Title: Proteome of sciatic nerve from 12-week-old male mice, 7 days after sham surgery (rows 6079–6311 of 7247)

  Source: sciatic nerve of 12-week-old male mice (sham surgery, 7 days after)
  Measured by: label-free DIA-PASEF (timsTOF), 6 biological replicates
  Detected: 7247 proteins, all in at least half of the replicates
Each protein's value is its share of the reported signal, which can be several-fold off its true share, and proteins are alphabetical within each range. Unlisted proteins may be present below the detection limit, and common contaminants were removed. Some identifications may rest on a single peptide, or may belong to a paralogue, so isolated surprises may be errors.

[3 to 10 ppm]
symbol	accession	name
Abca2	P41234	ATP-binding cassette sub-family A member 2
Abca3	Q8R420	Phospholipid-transporting ATPase ABCA3
Abcb11	Q9QY30	Bile salt export pump
Abcd4	O89016	Lysosomal cobalamin transporter ABCD4
Abl2	Q4JIM5	Tyrosine-protein kinase ABL2
Acacb	E9Q4Z2	Acetyl-CoA carboxylase 2
Acsm3	Q3UNX5	Acyl-coenzyme A synthetase ACSM3, mitochondrial
Adamtsl1	Q8BLI0	ADAMTS-like protein 1
Adh7	Q64437	All-trans-retinol dehydrogenase [NAD(+)] ADH7
Agtrap	Q9WVK0	Type-1 angiotensin II receptor-associated protein
Ahr	Ahr	
Akap8l	Q9R0L7	A-kinase anchor protein 8-like
Alg9	Q8VDI9	Alpha-1,2-mannosyltransferase ALG9
Anapc10	Q8K2H6	Anaphase-promoting complex subunit 10
Anapc7	Q9WVM3	Anaphase-promoting complex subunit 7
Ankrd28	Q505D1	Serine/threonine-protein phosphatase 6 regulatory ankyrin repeat subunit A
Aox2	Q5SGK3	Aldehyde oxidase 2
Aph1a	Q8BVF7	Gamma-secretase subunit APH-1A
Arhgef18	Q6P9R4	Rho guanine nucleotide exchange factor 18
Asb6	Q91ZU1	Ankyrin repeat and SOCS box protein 6
Atf7	Q8R0S1	Cyclic AMP-dependent transcription factor ATF-7
Atp11a	P98197	Phospholipid-transporting ATPase IH
Atp11c	Q9QZW0	Phospholipid-transporting ATPase 11C
B4galnt1	Q09200	Beta-1,4 N-acetylgalactosaminyltransferase 1
B9d2	Q3UK10	B9 domain-containing protein 2
Baiap2l1	Q9DBJ3	BAR/IMD domain-containing adapter protein 2-like 1
Bap18	Bap18	
Bicc1	Q99MQ1	Protein bicaudal C homolog 1
Bop1	P97452	Ribosome biogenesis protein BOP1
Ccdc86	Q9JJ89	Coiled-coil domain-containing protein 86
Ccr1	P51675	C-C chemokine receptor type 1
Cdkal1	Q91WE6	Threonylcarbamoyladenosine tRNA methylthiotransferase
Champ1	Q8K327	Chromosome alignment-maintaining phosphoprotein 1
Ciao3	Q7TMW6	Cytosolic iron-sulfur assembly component 3
Clca3a1	Q9QX15	Calcium-activated chloride channel regulator 3A-1
Clcn4	Q61418	H(+)/Cl(-) exchange transporter 4
Clec12a	Q504P2	C-type lectin domain family 12 member A
Clic5	Q8BXK9	Chloride intracellular channel protein 5
Clmn	Q8C5W0	Calmin
Clp1	Q99LI9	Polyribonucleotide 5'-hydroxyl-kinase Clp1
Cnot4	Q8BT14	CCR4-NOT transcription complex subunit 4
Cpt1c	Q8BGD5	Palmitoyl thioesterase CPT1C
Ctdspl2	Q8BG15	CTD small phosphatase-like protein 2
Cwf19l1	Q8CI33	CWF19-like protein 1
Cyb561d2	Q9WUE3	Transmembrane reductase CYB561D2
Dapk2/Dapk3	Q8VDF3	Death-associated protein kinase 2
Dck	P43346	Deoxycytidine kinase
Ddx47	Q9CWX9	Probable ATP-dependent RNA helicase DDX47
Ddx50	Q99MJ9	ATP-dependent RNA helicase DDX50
Ddx55	Q6ZPL9	ATP-dependent RNA helicase DDX55
Ddx56	Q9D0R4	Probable ATP-dependent RNA helicase DDX56
Dgke	Q9R1C6	Diacylglycerol kinase epsilon
Dimt1	Q9D0D4	Dimethyladenosine transferase
Dnajb5	O89114	DnaJ homolog subfamily B member 5
Dnajc16	Q80TN4	DnaJ homolog subfamily C member 16
Dock3	Q8CIQ7	Dedicator of cytokinesis protein 3
Dph6	Q9CQ28	Diphthine--ammonia ligase
Enpp2	Q9R1E6	Autotaxin
Evc	P57680	EvC complex member EVC
Exd2	Q8VEG4	Exonuclease 3'-5' domain-containing protein 2
Fam107b	Q3TGF2	Protein FAM107B
Fam136a	Q9CR98	Protein FAM136A
Fbln7	Q501P1	Fibulin-7
Fbp2	P70695	Fructose-1,6-bisphosphatase isozyme 2
Fbxl8	Q8CIG9	F-box/LRR-repeat protein 8
Fbxo30	Q8BJL1	F-box only protein 30
Fbxo38	Q8BMI0	F-box only protein 38
Fes	P16879	Tyrosine-protein kinase Fes/Fps
Fgfr1op2	Q9CRA9	FGFR1 oncogene partner 2 homolog
Gatb	Q99JT1	Glutamyl-tRNA(Gln) amidotransferase subunit B, mitochondrial
Ggact	Q923B0	Gamma-glutamylaminecyclotransferase
Gmip	Q6PGG2	GEM-interacting protein
Gng3	P63216	Guanine nucleotide-binding protein G(I)/G(S)/G(O) subunit gamma-3
Golga1	Q9CW79	Golgin subfamily A member 1
Golm2	Q6P2L7	Protein GOLM2
Gorab	Q8BRM2	RAB6-interacting golgin
Grid2ip	Q0QWG9	Delphilin
Gtpbp8	Q9CY28	GTP-binding protein 8
Gzma	P11032	Granzyme A
Habp4	Q9JKS5	Intracellular hyaluronan-binding protein 4
Hars2	Q99KK9	Histidine--tRNA ligase, mitochondrial
Hsd3b7	Q9EQC1	3 beta-hydroxysteroid dehydrogenase type 7
Ift27	Q9D0P8	Intraflagellar transport protein 27 homolog
Igsf6	P0C6B7	Immunoglobulin superfamily member 6
Insr	P15208	Insulin receptor
Ints1	Q6P4S8	Integrator complex subunit 1
Ints7	Q7TQK1	Integrator complex subunit 7
Irf5	P56477	Interferon regulatory factor 5
Isg20l2	Q3U1G5	Interferon-stimulated 20 kDa exonuclease-like 2
Itga2b	Q9QUM0	Integrin alpha-IIb
Jam2	Q9JI59	Junctional adhesion molecule B
Jtb	O88824	Protein JTB
Kctd21	Q3URF8	BTB/POZ domain-containing protein KCTD21
Kdelr1/Kdelr2	Q99JH8	ER lumen protein-retaining receptor 1
Khdrbs3	Q9R226	KH domain-containing, RNA-binding, signal transduction-associated protein 3
Lama3	Q61789	Laminin subunit alpha-3
Leprotl1	Q9CQ74	Leptin receptor overlapping transcript-like 1
Ltbp3	Q61810	Latent-transforming growth factor beta-binding protein 3
Ly6e	Q64253	Lymphocyte antigen 6E
Man2a2	Q8BRK9	Alpha-mannosidase 2x
Map3k11	Q80XI6	Mitogen-activated protein kinase kinase kinase 11
Map3k7	Q62073	Mitogen-activated protein kinase kinase kinase 7
Map4k3	Q99JP0	Mitogen-activated protein kinase kinase kinase kinase 3
Mapk7	Q9WVS8	Mitogen-activated protein kinase 7
Mcfd2	Q8K5B2	Multiple coagulation factor deficiency protein 2 homolog
Mdc1	Q5PSV9	Mediator of DNA damage checkpoint protein 1
Med25	Q8VCB2	Mediator of RNA polymerase II transcription subunit 25
Mef2a/Mef2c/Mef2d	Q60929	Myocyte-specific enhancer factor 2A
Mettl7b	Mettl7b	
Mknk1	O08605	MAP kinase-interacting serine/threonine-protein kinase 1
Mob3b	Q8VE04	MOB kinase activator 3B
Mon1a	Q6PDG8	Vacuolar fusion protein MON1 homolog A
Mpo	P11247	Myeloperoxidase
Mrpl10	Q3TBW2	Large ribosomal subunit protein uL10m
Mrpl18	Q9CQL5	Large ribosomal subunit protein uL18m
Mrpl27	Q99N92	Large ribosomal subunit protein bL27m
Mrpl30	Q9D7N6	Large ribosomal subunit protein uL30m
Mrpl48	Q8JZS9	Large ribosomal subunit protein mL48
Mrpl50	Q8VDT9	Large ribosomal subunit protein mL50
Mt3	P28184	Metallothionein-3
Mtss2	Q6P9S0	Protein MTSS 2
Nacc1	Q7TSZ8	Nucleus accumbens-associated protein 1
Ncaph	Q8C156	Condensin complex subunit 2
Nelfa	Q8BG30	Negative elongation factor A
Neu1	O35657	Sialidase-1
Nmd3	Q99L48	60S ribosomal export protein NMD3
Nmt2	O70311	Glycylpeptide N-tetradecanoyltransferase 2
Noc2l	Q9WV70	Nucleolar complex protein 2 homolog
Npr3	P70180	Atrial natriuretic peptide receptor 3
Nrn1	Q8CFV4	Neuritin
Nsd3	Q6P2L6	Histone-lysine N-methyltransferase NSD3
Ntrk2	P15209	BDNF/NT-3 growth factors receptor
Nudt19	P11930	Acyl-coenzyme A diphosphatase NUDT19
Nudt7	Q99P30	Peroxisomal coenzyme A diphosphatase NUDT7
Nxt1	Q9QZV9	NTF2-related export protein 1
Nxt2	Q3UNA4	NTF2-related export protein 2
Ogfod3	Q9D136	2-oxoglutarate and iron-dependent oxygenase domain-containing protein 3
Olfm1	O88998	Noelin
Padi3/Padi4	Q9Z184	Protein-arginine deiminase type-3
Pbx1	P41778	Pre-B-cell leukemia transcription factor 1
Pcdh15	Q99PJ1	Protocadherin-15
Pcdhb14	Q6PB90	Protocadherin beta-14
Pcnt	P48725	Pericentrin
Pde1b	Q01065	Dual specificity calcium/calmodulin-dependent 3',5'-cyclic nucleotide phosphodiesterase 1B
Pde4dip	Q80YT7	Myomegalin
Phka2	Q8BWJ3	Phosphorylase b kinase regulatory subunit alpha, liver isoform
Phyh	O35386	Phytanoyl-CoA dioxygenase, peroxisomal
Phyhd1	Q9DB26	Phytanoyl-CoA dioxygenase domain-containing protein 1
Plekhg3	Q4VAC9	Pleckstrin homology domain-containing family G member 3
Pold2	O35654	DNA polymerase delta subunit 2
Polr1f	Q78WZ7	DNA-directed RNA polymerase I subunit RPA43
Ppil2	Q9D787	RING-type E3 ubiquitin-protein ligase PPIL2
Ppil4	Q9CXG3	Peptidyl-prolyl cis-trans isomerase-like 4
Prkd2	Q8BZ03	Serine/threonine-protein kinase D2
Ptpn21	Q62136	Tyrosine-protein phosphatase non-receptor type 21
Ptpro	E9Q612	Receptor-type tyrosine-protein phosphatase O
Qpctl	Q8BH73	Glutaminyl-peptide cyclotransferase-like protein
Rabac1	Q9Z0S9	Prenylated Rab acceptor protein 1
Rarres2	Q9DD06	Retinoic acid receptor responder protein 2
Rasl12	Q08AT1	Ras-like protein family member 12
Rbbp6	P97868	E3 ubiquitin-protein ligase RBBP6
Rbfox2	Q8BP71	RNA binding protein fox-1 homolog 2
Rce1	P57791	CAAX prenyl protease 2
Rgl2	Q61193	Ral guanine nucleotide dissociation stimulator-like 2
Rgs19	Q9CX84	Regulator of G-protein signaling 19
Rgs7	O54829	Regulator of G-protein signaling 7
Rmdn2	Q8BSE0	Regulator of microtubule dynamics protein 2
Rnaset2a/Rnaset2b	C0HKG5	Ribonuclease T2-A
Rnf31	Q924T7	E3 ubiquitin-protein ligase RNF31
Ror2	Q9Z138	Tyrosine-protein kinase transmembrane receptor ROR2
Rrp8	Q9DB85	Ribosomal RNA-processing protein 8
Rxra	P28700	Retinoic acid receptor RXR-alpha
Samd4a	Q8CBY1	Protein Smaug homolog 1
Senp3	Q9EP97	Sentrin-specific protease 3
Serpini1	O35684	Neuroserpin
Sh3bp4	Q921I6	SH3 domain-binding protein 4
Slc1a4	O35874	Neutral amino acid transporter A
Slc23a2	Q9EPR4	Solute carrier family 23 member 2
Slfn1	Q9Z0I7	Schlafen family member 1
Slirp	Q9D8T7	SRA stem-loop-interacting RNA-binding protein, mitochondrial
Slx9	P58468	Ribosome biogenesis protein SLX9 homolog
Smarcd1	Q61466	SWI/SNF-related matrix-associated actin-dependent regulator of chromatin subfamily D member 1
Soga1	Soga1	
Sp1	O89090	Transcription factor Sp1
Spag7	Q7TNE3	Sperm-associated antigen 7
Srbd1	Q497V5	S1 RNA-binding domain-containing protein 1
Srp19	Q9D7A6	Signal recognition particle 19 kDa protein
Steep1	Q8VDP2	STING ER exit protein
Stxbp5l	Q5DQR4	Syntaxin-binding protein 5-like
Sv2b	Q8BG39	Synaptic vesicle glycoprotein 2B
Syf2	Q9D198	Pre-mRNA-splicing factor SYF2
Syt1	P46096	Synaptotagmin-1
Tbc1d20	Q9D9I4	TBC1 domain family member 20
Tbp	P29037	TATA-box-binding protein
Tenm2	Q9WTS5	Teneurin-2
Terf2	O35144	Telomeric repeat-binding factor 2
Terf2ip	Q91VL8	Telomeric repeat-binding factor 2-interacting protein 1
Tgfbr1	Q64729	TGF-beta receptor type-1
Timm10b	Q9WV96	Mitochondrial import inner membrane translocase subunit Tim10 B
Tmem143	Q8VD26	Transmembrane protein 143
Tmem192	Q9CXT7	Transmembrane protein 192
Tmem233	D3Z1U7	Transmembrane protein 233
Tmem258	P61166	Dolichyl-diphosphooligosaccharide--protein glycosyltransferase subunit TMEM258
Tox3/Tox4	Q80W03	TOX high mobility group box family member 3
Tp53bp2	Q8CG79	Apoptosis-stimulating of p53 protein 2
Traf3	Q60803	TNF receptor-associated factor 3
Traf6	P70196	TNF receptor-associated factor 6
Trim21	Q62191	E3 ubiquitin-protein ligase TRIM21
Trip13	Q3UA06	Pachytene checkpoint protein 2 homolog
Trip4	Q9QXN3	Activating signal cointegrator 1
Trrap	Q80YV3	Transformation/transcription domain-associated protein
Txnip	Q8BG60	Thioredoxin-interacting protein
Uhrf2	Q7TMI3	E3 ubiquitin-protein ligase UHRF2
Ulk3	Q3U3Q1	Serine/threonine-protein kinase ULK3
Usp16	Q99LG0	Ubiquitin carboxyl-terminal hydrolase 16
Uxs1	Q91XL3	UDP-glucuronic acid decarboxylase 1
Vangl1	Q80Z96	Vang-like protein 1
Vars2	Q3U2A8	Valine--tRNA ligase, mitochondrial
Vav3	Q9R0C8	Guanine nucleotide exchange factor VAV3
Vgf	Q0VGU4	Neurosecretory protein VGF
Vill	Q91YD6	Villin-like protein
Vrk3	Q8K3G5	Serine/threonine-protein kinase VRK3
Wdr20	Q9D5R2	WD repeat-containing protein 20
Wiz	O88286	Protein Wiz
Wtap	Q9ER69	Pre-mRNA-splicing regulator WTAP
Xiap	Q60989	E3 ubiquitin-protein ligase XIAP
Xylb	Q3TNA1	Xylulose kinase
Yif1a	Q91XB7	Protein YIF1A
Zdhhc3	Q8R173	Palmitoyltransferase ZDHHC3
Zmynd11	Q8R5C8	Zinc finger MYND domain-containing protein 11
Znf148	Q61624	Zinc finger protein 148
Znf593	Q9DB42	Zinc finger protein 593
Zng1	Q8VEH6	Zinc-regulated GTPase metalloprotein activator 1